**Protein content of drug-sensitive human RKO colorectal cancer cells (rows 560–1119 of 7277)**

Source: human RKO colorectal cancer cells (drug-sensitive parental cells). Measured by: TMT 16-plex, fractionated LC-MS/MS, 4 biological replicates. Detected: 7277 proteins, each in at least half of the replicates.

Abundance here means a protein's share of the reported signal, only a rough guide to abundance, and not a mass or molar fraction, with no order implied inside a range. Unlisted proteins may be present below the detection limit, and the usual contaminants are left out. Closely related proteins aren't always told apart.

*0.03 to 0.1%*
- ACADVL
- ACAT2
- ACO1
- ACSL3
- AK1
- AK2
- ANP32A
- AP2B1
- APEH
- APMAP
- ARPC4
- ATP5PB
- ATP6V1B2
- BAG2
- BAZ1B
- C2CD2
- CAPN2
- CARS1
- CDC5L
- CHMP4B
- CHORDC1
- CKAP4
- COPB1
- CORO1B
- COTL1
- CPSF6
- CYRIB
- DBN1
- DDX19A
- DDX42
- DHX30
- DIS3
- DLST
- DNAJA2
- DNM2
- DPM1
- EBNA1BP2
- ECH1
- EIF1AX
- EIF3E
- EIF3L
- EIF4H
- ESYT1
- ETF1
- EWSR1
- FDXR
- GFPT1
- GLRX3
- HCFC1
- HGS
- HINT1
- HK2
- HMGA1
- HPRT1
- HSD17B10
- HUWE1
- IDH3A
- IGF2BP2
- IPO5
- KPNA2
- LARP1
- MAGOHB
- MCM2
- ME2
- MTHFD1L
- NAA50
- NIBAN2
- NIPSNAP1
- NIT2
- NQO1
- NUDCD1
- OCIAD2
- OPA1
- OPLAH
- OSBPL8
- PAK2
- PCBP2
- PCMT1
- PCNP
- PFKM
- PNN
- PNPT1
- POLR2B
- POP1
- PPAT
- PPP1CA
- PPP2CA
- PRPF40A
- PRRC2C
- PSMB5
- PSMC3
- PSMC4
- PSMD3
- PSMD6
- PSME2
- PSME3
- PTPN1
- PUF60
- PYGL
- QARS1
- RBM17
- RPAP3
- RPL27
- RPL36AL
- RPS12
- RPS17
- RPS25
- RRM1
- RRP12
- RRS1
- S100A13
- SARNP
- SEPTIN9
- SET
- SLK
- SMS
- SMTN
- SNX2
- SNX6
- SOD1
- SON
- SP100
- SRP54
- SRP68
- SRP72
- SRRM1
- SRRM2
- SRSF7
- STAU1
- STOML2
- TCERG1
- TIAL1
- TMED10
- TOR1AIP1
- TPP2
- TRIP12
- TSR1
- UBA6
- UBAP2L
- UBE2K
- UBE2M
- UBE2V2
- UBTF
- UGDH
- UPF1
- USO1
- USP7
- VAPA
- VAPB
- VAT1
- YTHDF3
- YWHAB

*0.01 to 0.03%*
- AASS
- ABCF1
- ABHD10
- ACO2
- ACOT7
- ACSL4
- ACTR1A
- ADNP
- ADRM1
- ADSS2
- AFG3L2
- AGPS
- AIMP2
- AK4
- ALDH7A1
- ALDOC
- ALYREF
- AMPD2
- ANXA1
- ANXA11
- ANXA4
- ANXA7
- AP2M1
- ARF3
- ARL8B
- ARPC1A
- ARPC1B
- ARPC2
- ARPC3
- ARPC5L
- ASPH
- ATP5PD
- BCCIP
- BLMH
- BLVRA
- BMS1
- BSG
- C19orf53
- C1QBP
- C9orf78
- CALM3
- CALU
- CAPG
- CARM1
- CAST
- CAT
- CBX1
- CBX5
- CCAR1
- CCDC47
- CD63
- CDC42
- CDC73
- CDK1
- CDK12
- CEBPZ
- CELF1
- CFL2
- CHTOP
- CIRBP
- CKAP5
- CLPB
- CLPX
- CMPK1
- CNN2
- CNOT1
- CNP
- COPG1
- COPS2
- COPS3
- COX4I1
- COX6C
- CPNE1
- CPOX
- CPSF1
- CPSF7
- CRYZ
- CSNK2A1
- CSNK2A2
- CTBP2
- CTPS1
- CTSD
- CUL1
- CUL2
- CUL3
- CYB5R3
- CYC1
- DAZAP1
- DBNL
- DCTN2
- DDAH1
- DDOST
- DDX23
- DDX24
- DDX54
- DDX6
- DKC1
- DNAJC2
- DNAJC7
- DNTTIP2
- DPP3
- DPYSL2
- DUT
- DYNC1I2
- DYNLL1
- EDC4
- EFHD2
- EHD1
- EIF2A
- EIF2S1
- EIF3F
- EIF3I
- EIF4G2
- EIF5B
- ELAC2
- ELAVL1
- ELOB
- EMG1
- EML4
- ENO2
- ERLIN1
- ERLIN2
- ERO1A
- ERP44
- ESF1
- ETFA
- EXOSC10
- EXOSC6
- FKBP1A
- FKBP3
- FKBP5
- FLII
- FOXK1
- FTSJ3
- FXR2
- G6PD
- GFM1
- GGH
- GLOD4
- GNAS
- GOLGA3
- GOLGB1
- GOLM1
- GOT1
- GPS1
- GRB2
- GRSF1
- GSN
- GTF2F2
- GTF3C4
- H2BC13
- HADH
- HBS1L
- HDAC1
- HEATR1
- HM13
- HNRNPH3
- HP1BP3
- HSD17B12
- HSDL2
- HSPH1
- IARS2
- IGF2R
- IMPDH1
- IPO4
- ISG15
- ITPA
- IVD
- KIF2A
- KLC1
- LACTB2
- LAMP1
- LIMA1
- LRBA
- LRPAP1
- LRRC47
- LUC7L
- LUC7L3
- LYPLA2
- MANF
- MAP2K1
- MAP2K3
- MAPK1
- MAT2B
- MBNL1
- MCCC2
- MFAP1
- MPHOSPH10
- MRPS27
- MRPS34
- MRRF
- MRTO4
- MSH6
- MT-CO2
- MTREX
- MYL12B
- NAA10
- NANS
- NAP1L1
- NAP1L4
- NAPRT
- NCAPD2
- NCKAP1
- NDUFS1
- NDUFS7
- NEDD8
- NMT1
- NOC2L
- NOC3L
- NOL11
- NOL6
- NOM1
- NOMO2
- NPLOC4
- NSDHL
- NSF
- NSFL1C
- NTMT1
- NUFIP2
- NUP153
- NUP155
- NUP205
- NUP214
- NUP98
- OGA
- OSBP
- PABPN1
- PAPOLA
- PCBD1
- PCK2
- PDAP1
- PDHB
- PDS5A
- PES1
- PFDN6
- PGAM5
- PGM1
- PGM2
- PGM3
- PHGDH
- PHPT1
- PITRM1
- PLCG1
- PMPCB
- POLDIP3
- POLR2A
- POR
- PPA2
- PPIH
- PPIL1
- PPME1
- PPP1R12A
- PPP1R18
- PPP1R7
- PPP2R2A
- PPP5C
- PRDX4
- PRDX5
- PRMT5
- PRPF3
- PRPF31
- PRPF4
- PRPS1
- PRPS2
- PRRC2A
- PSMA2
- PSMB1
- PSMB2
- PSMB3
- PSMB6
- PSMD13
- PSMD14
- PSMD5
- PSMD7
- PSMD8
- PTGES2
- PTGR1
- PTK2
- PTMA
- PTPA
- PTPN11
- PUM3
- PXN
- PYCR1
- RAB10
- RAB11B
- RAB14
- RAB6A
- RAD23B
- RAD50
- RANBP1
- RAP1B
- RB1
- RBM10
- RBM12
- RBM25
- RBM26
- RCC1
- REEP5
- RIC8A
- RIDA
- RIPK2
- RMDN1
- RNF17
- RNF40
- RO60
- ROCK2
- RPF2
- RPL29
- RPL36A
- RPN2
- RRP1
- RRP1B
- RRP9
- RTF1
- RUVBL1
- S100A6
- SAE1
- SAP18
- SART1
- SART3
- SDHA
- SDHB
- SEC23IP
- SEC61A1
- SEPTIN11
- SERPINB1
- SERPINB6
- SERPINE1
- SF1
- SF3A3
- SH3GL1
- SH3GLB2
- SLC25A1
- SLC25A13
- SLC27A4
- SLIRP
- SMAP
- SMARCC2
- SNRNP70
- SNRPD2
- SNW1
- SNX3
- SORD
- SPTBN2
- SRPRA
- SRPRB
- SRSF5
- SRSF9
- SSR3
- SSR4
- ST13
- STMN1
- STT3B
- STXBP1
- SUGT1
- SUMO1
- SUMO2
- SUPT6H
- SWAP70
- TAGLN2
- TARDBP
- TBCA
- TBRG4
- THNSL1
- THOP1
- TIMM44
- TJP1
- TMX1
- TOMM40
- TOMM70
- TOP2A
- TPX2
- TRA2B
- TRMT1
- TRMT10C
- TRMT6
- TRNT1
- TSFM
- TSN
- TUBA1A
- TWF1
- TWF2
- TXLNA
- TXLNG
- TXNL1
- U2AF1
- UAP1L1
- UBA3
- UBA52
- UGP2
- UHRF1
- UNC45A
- UQCRC1
- UTP14A
- VBP1
- VRK1
- VWA8
- WDR43
- WDR46
- XPNPEP1
- XPO5
- YARS2
- YWHAG
- ZC3H18
- ZC3HAV1
- ZNF106
- ZNF638